## NAD-capped RNA hydrolase NUDT12 (nudt12) in Danio rerio [A0A8M9Q9P3]

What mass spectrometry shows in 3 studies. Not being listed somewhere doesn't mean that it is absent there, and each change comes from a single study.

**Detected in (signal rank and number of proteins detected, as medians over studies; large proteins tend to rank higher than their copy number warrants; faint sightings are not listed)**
- liver; #2400 of 5200 (1 study)
- sperm; #2700 of 4700 (1 study)

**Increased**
- zebrafish PAC2 embryonic cell line cultured cells; day 28 (late stationary phase) vs day 4 (early exponential phase): 2-fold (n=3)